Proteins of laser-microdissected humerus from postnatal day 6 control mice

Sections of formalin-fixed, paraffin-embedded humerus from 6-day-old control mice were laser-microdissected and their proteins identified by label-free mass spectrometry. These animals are the controls for mice with a conditional knockout of Tfam, the mitochondrial transcription factor that is needed to copy and maintain mitochondrial DNA. At this age the humerus is still growing, with cartilage being replaced by bone.

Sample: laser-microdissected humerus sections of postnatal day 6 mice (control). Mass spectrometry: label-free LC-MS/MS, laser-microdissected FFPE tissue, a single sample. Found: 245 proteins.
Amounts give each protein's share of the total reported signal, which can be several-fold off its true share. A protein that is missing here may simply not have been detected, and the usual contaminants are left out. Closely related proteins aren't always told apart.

rank	gene_name	protein_id	abundance (%)
1	Col1a2	Q01149	22
2	Col1a1	P11087	19
3	Actb	P60710	6.5
4	H4c1	P62806	3.1
5	Ahsg	P29699	2.8
6	Vim	P20152	2.4
7	Col12a1	Q60847	2.4
8	H2az1	P0C0S6	2.4
9	H3-5	P02301	2.3
10	Hba	P01942	2.2
11	Alb	P07724	2
12	Spp1	P10923	1.8
13	H2bc7	P10853	1.7
14	Eef1a1	P10126	1
15	Serpinh1	P19324	0.97
16	Lmna	P48678	0.95
17	Postn	Q62009	0.89
18	Hbb-b1	P02088	0.83
19	H1-3	P43277	0.6
20	Tubb5	P99024	0.6
21	Atp5f1a	Q03265	0.51
22	Tpm1	P58771	0.44
23	Tnc	Q80YX1	0.43
24	Hsp90ab1	P11499	0.41
25	Tuba1b	P05213	0.4
26	Apoa1	Q00623	0.4
27	Atp5f1b	P56480	0.39
28	P4hb	P09103	0.37
29	Anxa5	P48036	0.37
30	Col6a1	Q04857	0.37
31	Gapdh	P16858	0.36
32	Hspa8	P63017	0.35
33	Hist1h2ap	C0HKE9	0.34
34	Hspa5	P20029	0.34
35	Anxa2	P07356	0.34
36	Fn1	P11276	0.32
37	Col2a1	P28481	0.3
38	Ckb	Q04447	0.3
39	Myh9	Q8VDD5	0.28
40	Bgn	P28653	0.26
41	Tf	Q921I1	0.25
42	Ldha	P06151	0.24
43	Flna	Q8BTM8	0.23
44	Ppia	P17742	0.22
45	Col6a2	Q02788	0.21
46	Ckap4	Q8BMK4	0.21
47	Pdia3	P27773	0.21
48	Plec	Q9QXS1	0.2
49	Myl11	P97457	0.2
50	Nme2	Q01768	0.2
51	Ywhag	P61982	0.16
52	Ppib	P24369	0.16
53	Slc25a4	P48962	0.16
54	Pkm	P52480	0.14
55	Mdh2	P08249	0.14
56	Prdx1	P35700	0.14
57	Eno1	P17182	0.14
58	Tnn	Q80Z71	0.13
59	Afp	P02772	0.13
60	Actn2	Q9JI91	0.13
61	Gsn	P13020	0.12
62	Apoe	P08226	0.12
63	Eef2	P58252	0.12
64	Aldoa	P05064	0.12
65	Lum	P51885	0.12
66	Apoa4	P06728	0.11
67	Msn	P26041	0.11
68	Myl6	Q60605	0.11
69	Tagln2	Q9WVA4	0.11
70	Hsp90b1	P08113	0.099
71	Hnrnpk	P61979	0.093
72	Myh3	P13541	0.093
73	H1-4	P43274	0.092
74	Serpinf1	P97298	0.092
75	Arf4	P61750	0.09
76	Rrbp1	Q99PL5	0.089
77	Hspg2	Q05793	0.088
78	Hnrnpa2b1	O88569	0.082
79	Col11a2	Q64739	0.08
80	Anxa1	P10107	0.08
81	Pfn1	P62962	0.08
82	H1-5	P43276	0.08
83	Anxa6	P14824	0.08
84	Des	P31001	0.08
85	Eef1g	Q9D8N0	0.079
86	Rpl13	P47963	0.078
87	Rps14	P62264	0.075
88	Lgals1	P16045	0.074
89	Alpl	P09242	0.073
90	Atp2a1	Q8R429	0.073
91	Tpm4	Q6IRU2	0.072
92	Hnrnpa3	Q8BG05	0.071
93	Tpm2	P58774	0.069
94	Idh2	P54071	0.068
95	Rps18	P62270	0.067
96	Myh1	Q5SX40	0.067
97	Acp5	Q05117	0.066
98	Actn4	P57780	0.065
99	Rpsa	P14206	0.064
100	Ywhaz	P63101	0.064
101	Ncl	P09405	0.064
102	Rack1	P68040	0.064
103	Eif4a1	P60843	0.06
104	Tkt	P40142	0.059
105	Vcl	Q64727	0.058
106	Cfl1	P18760	0.058
107	Rps3	P62908	0.058
108	F2	P19221	0.057
109	Calm1	P0DP26	0.056
110	S100a9	P31725	0.056
111	Vcp	Q01853	0.054
112	Rps19	Q9CZX8	0.054
113	Rpl18	P35980	0.053
114	Rps2	P25444	0.05
115	Calr	P14211	0.05
116	Cltc	Q68FD5	0.05
117	Aco2	Q99KI0	0.049
118	Mpz	P27573	0.047
119	Dpysl2	O08553	0.046
120	Hspd1	P63038	0.046
121	Ywhab	Q9CQV8	0.045
122	Rps28	P62858	0.043
123	H1-1	P43275	0.042
124	Rps4x	P62702	0.042
125	Rpl12	P35979	0.041
126	Thbs1	P35441	0.04
127	Eef1d	P57776	0.039
128	Ddx5	Q61656	0.039
129	Ctsk	P55097	0.038
130	Rps6	P62754	0.038
131	Cs	Q9CZU6	0.038
132	Tubb4b	P68372	0.037
133	Arhgdia	Q99PT1	0.037
134	Tln1	P26039	0.037
135	Rps13	P62301	0.037
136	Rps10	P63325	0.035
137	Stfa1	P35175	0.032
138	Lman1	Q9D0F3	0.032
139	Rpl6	P47911	0.032
140	Rps21	Q9CQR2	0.031
141	Pdia6	Q922R8	0.031
142	Npm1	Q61937	0.031
143	Tnnc2	P20801	0.03
144	Rpl31	P62900	0.03
145	Cct8	P42932	0.03
146	Myh7	Q91Z83	0.029
147	Eef1b	O70251	0.028
148	Eif5a	P63242	0.028
149	Tmed10	Q9D1D4	0.028
150	Ftl1	P29391	0.026
151	Dpysl3	Q62188	0.026
152	Hnrnpd	Q60668	0.026
153	Fkbp10	Q61576	0.026
154	Fgg	Q8VCM7	0.026
155	Fscn1	Q61553	0.026
156	Gdi2	Q61598	0.025
157	Rpl14	Q9CR57	0.025
158	Myl12b	Q3THE2	0.024
159	Ppic	P30412	0.024
160	Rpl24	Q8BP67	0.024
161	Matn1	P51942	0.023
162	Rpl7	P14148	0.023
163	Acat1	Q8QZT1	0.023
164	Lcp1	Q61233	0.023
165	Hdlbp	Q8VDJ3	0.023
166	Elavl1	P70372	0.022
167	Rpl3	P27659	0.022
168	Ywhaq	P68254	0.022
169	Naca	P70670	0.022
170	Pebp1	P70296	0.021
171	Rps16	P14131	0.021
172	Eno3	P21550	0.02
173	Ddost	O54734	0.02
174	Ran	P62827	0.02
175	Got2	P05202	0.02
176	Cyb5r3	Q9DCN2	0.02
177	Atp5po	Q9DB20	0.019
178	Cycs	P62897	0.019
179	Sub1	P11031	0.018
180	Serpina1b	P22599	0.018
181	Arf3	P61205	0.018
182	Cct2	P80314	0.018
183	Cct6a	P80317	0.018
184	Capg	P24452	0.018
185	Prdx2	Q61171	0.018
186	Ddx39b	Q9Z1N5	0.018
187	Sptan1	P16546	0.017
188	Hspa9	P38647	0.017
189	Cct3	P80318	0.017
190	Wdr1	O88342	0.017
191	Col14a1	Q80X19	0.016
192	Pgk1	P09411	0.016
193	Pabpc1	P29341	0.016
194	Rab10	P61027	0.015
195	Ywhae	P62259	0.015
196	C3	P01027	0.015
197	Rpn1	Q91YQ5	0.014
198	Snd1	Q78PY7	0.014
199	Col9a2	Q07643	0.014
200	Dlst	Q9D2G2	0.013
201	Sptbn1	Q62261	0.013
202	Calu	O35887	0.013
203	Rps8	P62242	0.013
204	Phgdh	Q61753	0.013
205	Txndc5	Q91W90	0.013
206	Rpn2	Q9DBG6	0.012
207	Myh10	Q61879	0.012
208	Hsp90aa1	P07901	0.012
209	Gstp1	P19157	0.012
210	Ttr	P07309	0.012
211	Fga	E9PV24	0.012
212	Fmod	P50608	0.011
213	Anpep	P97449	0.011
214	Tuba1a	P68369	0.011
215	Phb1	P67778	0.011
216	Hnrnpa1	P49312	0.011
217	Rplp0	P14869	0.011
218	Uba1	Q02053	0.011
219	Aldh2	P47738	0.011
220	Acadl	P51174	0.011
221	Sec31a	Q3UPL0	0.01
222	Dars1	Q922B2	0.01
223	Fbn1	Q61554	0.0094
224	Actn1	Q7TPR4	0.009
225	Etfb	Q9DCW4	0.0089
226	Ranbp1	P34022	0.0086
227	Hnrnpu	Q8VEK3	0.0086
228	Mbp	P04370	0.0083
229	Cct7	P80313	0.0077
230	Vdac1	Q60932	0.0074
231	Ddx3x	Q62167	0.0071
232	Serpina1e	Q00898	0.007
233	Flnb	Q80X90	0.0068
234	Tpm3	P21107	0.0061
235	Atp6v1e1	P50518	0.006
236	Eprs1	Q8CGC7	0.0057
237	Rpl38	Q9JJI8	0.0054
238	Itgb1	P09055	0.0048
239	Oat	P29758	0.0045
240	Shmt2	Q9CZN7	0.0039
241	Atp2a2	O55143	0.0038
242	Myl6b	Q8CI43	0.0028
243	Spp2	Q8K1I3	0.0025
244	Fbn2	Q61555	0.0019
245	Nefm	P08553	0.00083

The two type I collagen chains lead the list by a wide margin; bone matrix proteins such as osteopontin and alpha-2-HS-glycoprotein are also prominent, and type II and XI collagens point to cartilage in the dissected area. Hemoglobin, albumin and apolipoprotein A-I come from blood held in the tissue.